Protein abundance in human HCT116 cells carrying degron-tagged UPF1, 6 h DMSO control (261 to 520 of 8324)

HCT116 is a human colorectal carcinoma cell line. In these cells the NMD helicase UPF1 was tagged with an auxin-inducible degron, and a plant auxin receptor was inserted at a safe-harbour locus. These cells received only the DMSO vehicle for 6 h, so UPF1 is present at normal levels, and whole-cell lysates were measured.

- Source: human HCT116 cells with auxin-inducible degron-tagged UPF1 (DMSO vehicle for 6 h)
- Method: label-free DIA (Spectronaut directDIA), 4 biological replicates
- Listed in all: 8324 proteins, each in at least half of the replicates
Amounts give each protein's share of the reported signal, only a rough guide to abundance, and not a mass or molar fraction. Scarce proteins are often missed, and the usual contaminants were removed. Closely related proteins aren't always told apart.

261. RAB7A, Ras-related protein Rab-7a	660 ppm
262. SF3B2, Splicing factor 3B subunit 2	660 ppm
263. FASN, Fatty acid synthase	650 ppm
264. TRAP1, Heat shock protein 75 kDa, mitochondrial	650 ppm
265. ACTBP2	650 ppm
266. H2AC21, Histone H2A type 2-B	650 ppm
267. NACA, Nascent polypeptide-associated complex subunit alpha, muscle-specific form	640 ppm
268. ST13, Hsc70-interacting protein	640 ppm
269. FUBP1, Far upstream element-binding protein 1	640 ppm
270. EIF6, Eukaryotic translation initiation factor 6	630 ppm
271. SRSF2, Serine/arginine-rich splicing factor 2	630 ppm
272. GANAB, Neutral alpha-glucosidase AB	630 ppm
273. SUMO2, Small ubiquitin-related modifier 2	630 ppm
274. RPS27L, Ribosomal protein eS27-like	620 ppm
275. RPL19, Large ribosomal subunit protein eL19	620 ppm
276. U2AF2, Splicing factor U2AF 65 kDa subunit	620 ppm
277. CBX3, Chromobox protein homolog 3	620 ppm
278. LMNB2, Lamin-B2	620 ppm
279. PSMA7, Proteasome subunit alpha type-7	610 ppm
280. PSMA1, Proteasome subunit alpha type-1	610 ppm
281. FEN1, Flap endonuclease 1	600 ppm
282. FUS, RNA-binding protein FUS	600 ppm
283. TKT, Transketolase	600 ppm
284. H3BNC9, 40S ribosomal protein S17	600 ppm
285. HNRNPL, Heterogeneous nuclear ribonucleoprotein L	600 ppm
286. ATP1A1, Sodium/potassium-transporting ATPase subunit alpha-1	600 ppm
287. PTBP1, Polypyrimidine tract-binding protein 1	600 ppm
288. TOP1MT, DNA topoisomerase I, mitochondrial	590 ppm
289. ATP5F1C, ATP synthase F(1) complex subunit gamma, mitochondrial	590 ppm
290. SEC61B, Protein transport protein Sec61 subunit beta	590 ppm
291. LASP1, LIM and SH3 domain protein 1	580 ppm
292. SKP1, S-phase kinase-associated protein 1	580 ppm
293. NASP, Nuclear autoantigenic sperm protein	580 ppm
294. PRKCSH, Glucosidase 2 subunit beta	580 ppm
295. HMGN1P38	580 ppm
296. PRKDC, DNA-dependent protein kinase catalytic subunit	580 ppm
297. MYO18B, Unconventional myosin-XVIIIb	570 ppm
298. COX6B1, Cytochrome c oxidase subunit 6B1	570 ppm
299. UBE2N, Ubiquitin-conjugating enzyme E2 N	560 ppm
300. SLC16A3, Monocarboxylate transporter 4	560 ppm
301. TOP1, DNA topoisomerase 1	560 ppm
302. UBA1, Ubiquitin-like modifier-activating enzyme 1	560 ppm
303. UPF2, Regulator of nonsense transcripts 2	550 ppm
304. PGAM5, Serine/threonine-protein phosphatase PGAM5, mitochondrial	550 ppm
305. RPL38, Large ribosomal subunit protein eL38	550 ppm
306. JPT1, Jupiter microtubule associated homolog 1	550 ppm
307. HSPA4, Heat shock 70 kDa protein 4	550 ppm
308. CAPRIN1, Caprin-1	550 ppm
309. EIF3C, Eukaryotic translation initiation factor 3 subunit C	550 ppm
310. ATP5PO, ATP synthase peripheral stalk subunit OSCP, mitochondrial	550 ppm
311. CIRBP, Cold-inducible RNA-binding protein	540 ppm
312. S100A11, Protein S100-A11	540 ppm
313. UQCRC1, Cytochrome b-c1 complex subunit 1, mitochondrial	540 ppm
314. ATP5MG, ATP synthase F(0) complex subunit g, mitochondrial	540 ppm
315. RPL22, Large ribosomal subunit protein eL22	540 ppm
316. H3-7, Histone H3-7	540 ppm
317. EWSR1, RNA-binding protein EWS	540 ppm
318. CSE1L, Exportin-2	540 ppm
319. RAB1A, Ras-related protein Rab-1A	540 ppm
320. DDX3X, ATP-dependent RNA helicase DDX3X	540 ppm
321. UQCRFS1, Cytochrome b-c1 complex subunit Rieske, mitochondrial	540 ppm
322. TXN, Thioredoxin	530 ppm
323. PRMT1, Protein arginine N-methyltransferase 1	530 ppm
324. EEF1A2, Elongation factor 1-alpha 2	530 ppm
325. ENSG00000275895	530 ppm
326. MKI67, Proliferation marker protein Ki-67	530 ppm
327. ISYNA1, Inositol-3-phosphate synthase 1	530 ppm
328. ENSG00000290315	530 ppm
329. ELAVL1, ELAV-like protein 1	530 ppm
330. RPL10, Large ribosomal subunit protein uL16	520 ppm
331. ANP32A, Acidic leucine-rich nuclear phosphoprotein 32 family member A	520 ppm
332. S100A4, Protein S100-A4	520 ppm
333. TUBB6, Tubulin beta-6 chain	520 ppm
334. UQCC3, Ubiquinol-cytochrome-c reductase complex assembly factor 3	520 ppm
335. SLC3A2, Amino acid transporter heavy chain SLC3A2	510 ppm
336. SFXN1, Sideroflexin-1	510 ppm
337. HMGB2, High mobility group protein B2	510 ppm
338. HLA-C, HLA class I histocompatibility antigen, C alpha chain	510 ppm
339. TMPO	510 ppm
340. EIF4A3, Eukaryotic initiation factor 4A-III	510 ppm
341. SRSF9, Serine/arginine-rich splicing factor 9	510 ppm
342. HNRNPA0, Heterogeneous nuclear ribonucleoprotein A0	510 ppm
343. IQGAP1, Ras GTPase-activating-like protein IQGAP1	510 ppm
344. NOLC1, Nucleolar and coiled-body phosphoprotein 1	510 ppm
345. DSTN, Destrin	500 ppm
346. RPL34, Large ribosomal subunit protein eL34	500 ppm
347. MYH14, Myosin-14	500 ppm
348. SUPT16H, FACT complex subunit SPT16	500 ppm
349. CCT6B, T-complex protein 1 subunit zeta-2	500 ppm
350. ATP5ME, ATP synthase F(0) complex subunit e, mitochondrial	500 ppm
351. SLC1A5, Neutral amino acid transporter B(0)	500 ppm
352. RHOA, Transforming protein RhoA	500 ppm
353. MYL12A, Myosin regulatory light chain 12A	490 ppm
354. CAPZA1, F-actin-capping protein subunit alpha-1	490 ppm
355. NUDC, Nuclear migration protein nudC	490 ppm
356. GOT2, Aspartate aminotransferase, mitochondrial	490 ppm
357. TMX1, Thioredoxin-related transmembrane protein 1	490 ppm
358. CAP1, Adenylyl cyclase-associated protein 1	480 ppm
359. PRDX2, Peroxiredoxin-2	480 ppm
360. YWHAG, 14-3-3 protein gamma	480 ppm
361. CNBP, CCHC-type zinc finger nucleic acid binding protein	480 ppm
362. HNRNPF, Heterogeneous nuclear ribonucleoprotein F	480 ppm
363. ITGB1, Integrin beta-1	480 ppm
364. APEX1, DNA repair nuclease/redox regulator APEX1	480 ppm
365. GRSF1, G-rich sequence factor 1	480 ppm
366. TPT1, Translationally-controlled tumor protein	480 ppm
367. CDC37, Hsp90 co-chaperone Cdc37	470 ppm
368. RAC1, Ras-related C3 botulinum toxin substrate 1	470 ppm
369. PPP2R1A, Serine/threonine-protein phosphatase 2A 65 kDa regulatory subunit A alpha isoform	470 ppm
370. EIF3B, Eukaryotic translation initiation factor 3 subunit B	470 ppm
371. ACTR3, Actin-related protein 3	470 ppm
372. AK2, Adenylate kinase 2, mitochondrial	470 ppm
373. MACROH2A1, Core histone macro-H2A.1	470 ppm
374. TPD52L2, Tumor protein D54	470 ppm
375. SSRP1, FACT complex subunit SSRP1	470 ppm
376. SEC61G, Protein transport protein Sec61 subunit gamma	460 ppm
377. PPA2, Inorganic pyrophosphatase 2, mitochondrial	460 ppm
378. NOP58, Nucleolar protein 58	460 ppm
379. PEBP1, Phosphatidylethanolamine-binding protein 1	460 ppm
380. CNTNAP4, Contactin-associated protein-like 4	460 ppm
381. PARK7, Parkinson disease protein 7	460 ppm
382. RAD23B, UV excision repair protein RAD23 homolog B	460 ppm
383. HNRNPR, Heterogeneous nuclear ribonucleoprotein R	460 ppm
384. PYCR1, Pyrroline-5-carboxylate reductase 1, mitochondrial	450 ppm
385. TFRC, Transferrin receptor protein 1	450 ppm
386. EIF2S1, Eukaryotic translation initiation factor 2 subunit 1	450 ppm
387. ATP2A2, Sarcoplasmic/endoplasmic reticulum calcium ATPase 2	450 ppm
388. PPP1CA, Serine/threonine-protein phosphatase PP1-alpha catalytic subunit	450 ppm
389. RPS6, Small ribosomal subunit protein eS6	450 ppm
390. ARHGDIA, Rho GDP-dissociation inhibitor 1	450 ppm
391. RPS10P5, Putative ribosomal protein eS10-like	450 ppm
392. SF3B1, Splicing factor 3B subunit 1	450 ppm
393. UQCRC2, Cytochrome b-c1 complex subunit 2, mitochondrial	450 ppm
394. RBBP4, Histone-binding protein RBBP4	450 ppm
395. RPL36A, Large ribosomal subunit protein eL42	440 ppm
396. TALDO1, Transaldolase	440 ppm
397. DPYSL5, Dihydropyrimidinase-related protein 5	440 ppm
398. MAP4, Microtubule-associated protein 4	440 ppm
399. ATP1A3, Sodium/potassium-transporting ATPase subunit alpha-3	430 ppm
400. DDT, D-dopachrome decarboxylase	430 ppm
401. CALU, Calumenin	430 ppm
402. EIF4B, Eukaryotic translation initiation factor 4B	430 ppm
403. IDH3A, Isocitrate dehydrogenase [NAD] subunit alpha, mitochondrial	430 ppm
404. SRP9, Signal recognition particle 9 kDa protein	430 ppm
405. NAP1L1, Nucleosome assembly protein 1-like 1	430 ppm
406. EIF3A, Eukaryotic translation initiation factor 3 subunit A	430 ppm
407. PUF60, Poly(U)-binding-splicing factor PUF60	430 ppm
408. MTHFD1, C-1-tetrahydrofolate synthase, cytoplasmic	420 ppm
409. MYH9, Myosin-9	420 ppm
410. GPI, Glucose-6-phosphate isomerase	420 ppm
411. SSBP1, Single-stranded DNA-binding protein, mitochondrial	420 ppm
412. FAM3C, Protein FAM3C	420 ppm
413. PARP1, Poly [ADP-ribose] polymerase 1	420 ppm
414. RPL30, Large ribosomal subunit protein eL30	420 ppm
415. FDXR, NADPH:adrenodoxin oxidoreductase, mitochondrial	420 ppm
416. SNRNP70, U1 small nuclear ribonucleoprotein 70 kDa	420 ppm
417. TBCA, Tubulin-specific chaperone A	410 ppm
418. RPL21, Large ribosomal subunit protein eL21	410 ppm
419. TPM4, Tropomyosin alpha-4 chain	410 ppm
420. NDUFB11, NADH dehydrogenase [ubiquinone] 1 beta subcomplex subunit 11, mitochondrial	410 ppm
421. RPS26, Small ribosomal subunit protein eS26	410 ppm
422. PDXDC1, Pyridoxal-dependent decarboxylase domain-containing protein 1	410 ppm
423. SNRPA1, U2 small nuclear ribonucleoprotein A'	410 ppm
424. KHDRBS1, KH domain-containing, RNA-binding, signal transduction-associated protein 1	410 ppm
425. SLC7A5, Large neutral amino acids transporter small subunit 1	400 ppm
426. NPM3, Nucleoplasmin-3	400 ppm
427. ENSG00000257390	400 ppm
428. PSPC1, Paraspeckle component 1	400 ppm
429. IMPDH1, Inosine-5'-monophosphate dehydrogenase 1	400 ppm
430. STOML2, Stomatin-like protein 2, mitochondrial	400 ppm
431. DNAJB1, DnaJ homolog subfamily B member 1	400 ppm
432. STRAP, Serine-threonine kinase receptor-associated protein	400 ppm
433. CDC42, Cell division control protein 42 homolog	400 ppm
434. HSP90AB4P, Putative heat shock protein HSP 90-beta 4	400 ppm
435. ATP5F1D, ATP synthase F(1) complex subunit delta, mitochondrial	400 ppm
436. RPN2, Dolichyl-diphosphooligosaccharide--protein glycosyltransferase subunit 2	390 ppm
437. CAPZA2, F-actin-capping protein subunit alpha-2	390 ppm
438. VDAC3, Non-selective voltage-gated ion channel VDAC3	390 ppm
439. FLNC, Filamin-C	390 ppm
440. CTNNA1, Catenin alpha-1	390 ppm
441. EIF2S2, Eukaryotic translation initiation factor 2 subunit 2	390 ppm
442. CTSB, Cathepsin B	390 ppm
443. ATP1B3, Sodium/potassium-transporting ATPase subunit beta-3	390 ppm
444. ANXA3, Annexin A3	390 ppm
445. GLO1, Lactoylglutathione lyase	390 ppm
446. PGRMC1, Membrane-associated progesterone receptor component 1	380 ppm
447. CLTA, Clathrin light chain A	380 ppm
448. SERPINH1, Serpin H1	380 ppm
449. SSB, Lupus La protein	380 ppm
450. PGD, 6-phosphogluconate dehydrogenase, decarboxylating	380 ppm
451. WDR43, WD repeat-containing protein 43	380 ppm
452. BTF3, Transcription factor BTF3	380 ppm
453. ASXL1, Polycomb group protein ASXL1	370 ppm
454. ATP5MK, ATP synthase F(0) complex subunit k, mitochondrial	370 ppm
455. COX7A2, Cytochrome c oxidase subunit 7A2, mitochondrial	370 ppm
456. RRM2, Ribonucleoside-diphosphate reductase subunit M2	370 ppm
457. MTAP, S-methyl-5'-thioadenosine phosphorylase	370 ppm
458. XRN2, 5'-3' exoribonuclease 2	370 ppm
459. RUVBL1, RuvB-like 1	370 ppm
460. ATAD3A, ATPase family AAA domain-containing protein 3A	370 ppm
461. SRRM2, Serine/arginine repetitive matrix protein 2	370 ppm
462. HADHB, Trifunctional enzyme subunit beta, mitochondrial	360 ppm
463. SND1, Staphylococcal nuclease domain-containing protein 1	360 ppm
464. UBE2I, SUMO-conjugating enzyme UBC9	360 ppm
465. RCC1, Regulator of chromosome condensation	360 ppm
466. CAD, Multifunctional protein CAD	360 ppm
467. ABHD10, Palmitoyl-protein thioesterase ABHD10, mitochondrial	360 ppm
468. HNRNPH3, Heterogeneous nuclear ribonucleoprotein H3	360 ppm
469. EIF3K, Eukaryotic translation initiation factor 3 subunit K	360 ppm
470. DDX47, Probable ATP-dependent RNA helicase DDX47	360 ppm
471. BOP1, Ribosome biogenesis protein BOP1	360 ppm
472. EIF3F, Eukaryotic translation initiation factor 3 subunit F	360 ppm
473. HLA-B, HLA class I histocompatibility antigen, B alpha chain	360 ppm
474. DNAJA1, DnaJ homolog subfamily A member 1	360 ppm
475. UBE2K, Ubiquitin-conjugating enzyme E2 K	360 ppm
476. HP1BP3, Heterochromatin protein 1-binding protein 3	360 ppm
477. CAPNS1, Calpain small subunit 1	360 ppm
478. IARS1, Isoleucine--tRNA ligase, cytoplasmic	360 ppm
479. RPS10-NUDT3, RPS10-NUDT3 readthrough	360 ppm
480. EIF3D, Eukaryotic translation initiation factor 3 subunit D	360 ppm
481. H1-0, Histone H1.0	360 ppm
482. MAGEB2, Melanoma-associated antigen B2	350 ppm
483. HYOU1, Hypoxia up-regulated protein 1	350 ppm
484. CHCHD3, MICOS complex subunit MIC19	350 ppm
485. EIF3G, Eukaryotic translation initiation factor 3 subunit G	350 ppm
486. ACOT7, Cytosolic acyl coenzyme A thioester hydrolase	350 ppm
487. WDR1, WD repeat-containing protein 1	350 ppm
488. RPL32, Large ribosomal subunit protein eL32	350 ppm
489. OAT, Ornithine aminotransferase, mitochondrial	350 ppm
490. SNRPGP15, Putative small nuclear ribonucleoprotein G-like protein 15	350 ppm
491. PSMA4, Proteasome subunit alpha type-4	350 ppm
492. VWA5B2, von Willebrand factor A domain-containing protein 5B2	350 ppm
493. CNN2, Calponin-2	350 ppm
494. RBM14, RNA-binding protein 14	350 ppm
495. CPNE3, Copine-3	350 ppm
496. SUB1, Activated RNA polymerase II transcriptional coactivator p15	340 ppm
497. EIF1B, Eukaryotic translation initiation factor 1b	340 ppm
498. SAFB, Scaffold attachment factor B1	340 ppm
499. DDX17, Probable ATP-dependent RNA helicase DDX17	340 ppm
500. EMD, Emerin	340 ppm
501. MCM3, DNA replication licensing factor MCM3	340 ppm
502. CD9, CD9 antigen	340 ppm
503. THRAP3, Thyroid hormone receptor-associated protein 3	340 ppm
504. SSR1, Translocon-associated protein subunit alpha	340 ppm
505. ADH5, Alcohol dehydrogenase class-3	340 ppm
506. MCM2, DNA replication licensing factor MCM2	340 ppm
507. MACROH2A2, Core histone macro-H2A.2	340 ppm
508. CTNNB1, Catenin beta-1	340 ppm
509. PRDX4, Peroxiredoxin-4	330 ppm
510. ATP5PB, ATP synthase peripheral stalk subunit b, mitochondrial	330 ppm
511. EBNA1BP2, Probable rRNA-processing protein EBP2	330 ppm
512. APMAP, Adipocyte plasma membrane-associated protein	330 ppm
513. EMG1, Ribosomal RNA small subunit methyltransferase NEP1	330 ppm
514. RAB10, Ras-related protein Rab-10	330 ppm
515. PRPF8, Pre-mRNA-processing-splicing factor 8	330 ppm
516. PSMA5, Proteasome subunit alpha type-5	330 ppm
517. PSMD11, 26S proteasome non-ATPase regulatory subunit 11	330 ppm
518. POLD1, DNA polymerase delta catalytic subunit	330 ppm
519. COPA, Coatomer subunit alpha	330 ppm
520. RAB5C, Ras-related protein Rab-5C	330 ppm